# LOC110260088 Eukaryotic translation initiation factor 3 subunit C in Sus scrofa [A0A287AVR0]

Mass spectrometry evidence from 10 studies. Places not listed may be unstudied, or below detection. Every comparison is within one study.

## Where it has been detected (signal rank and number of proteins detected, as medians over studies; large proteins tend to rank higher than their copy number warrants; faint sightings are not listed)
• stomach fundus — rank 290 of 2400 (1 study)
• endometrium — rank 460 of 5100 (1 study)
• IPEC-J2 cells — rank 370 of 2000 (1 study)
• cecum — rank 550 of 3500 (1 study)
• ileum — rank 570 of 3300 (1 study)
• IPEC-J2 cells (Sus scrofa with Salmonella enterica) — rank 460 of 2100 (1 study)
• airway leukocytes — rank 550 of 2400 (1 study)
• proximal colon — rank 680 of 3500 (1 study)
• stomach pylorus — rank 650 of 3000 (1 study)
• distal colon — rank 680 of 3200 (1 study)
• liver — rank 970 of 5600 (1 study)
• lung — rank 910 of 4600 (1 study)
• jejunum — rank 800 of 3500 (1 study)
• lung lower lobe — rank 820 of 3200 (1 study)
• duodenum — rank 860 of 3500 (1 study)
• lung — rank 720 of 2400 (1 study)
• lung upper lobe — rank 820 of 2900 (1 study)
• artery — rank 750 of 2100 (1 study)
• kidney — rank 1000 of 3300 (1 study)
• breast — rank 1200 of 2200 (1 study)

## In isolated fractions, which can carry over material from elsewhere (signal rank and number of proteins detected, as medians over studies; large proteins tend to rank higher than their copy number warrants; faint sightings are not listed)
• liver, microsomes — rank 190 of 1800 (1 study)